Heat shock protein 70B (HSP70B) in Chlamydomonas reinhardtii

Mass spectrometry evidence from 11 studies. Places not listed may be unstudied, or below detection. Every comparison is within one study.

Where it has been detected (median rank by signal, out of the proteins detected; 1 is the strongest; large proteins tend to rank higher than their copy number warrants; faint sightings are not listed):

- cultured cells [#51 of 1900 (9 studies, middle half 32 to 100)]

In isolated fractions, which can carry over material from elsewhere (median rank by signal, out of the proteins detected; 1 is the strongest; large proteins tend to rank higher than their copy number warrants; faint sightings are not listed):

- cultured cells, culture medium [#98 of 690 (1 study)]
- cultured cells, extracellular vesicles [#400 of 1400 (1 study)]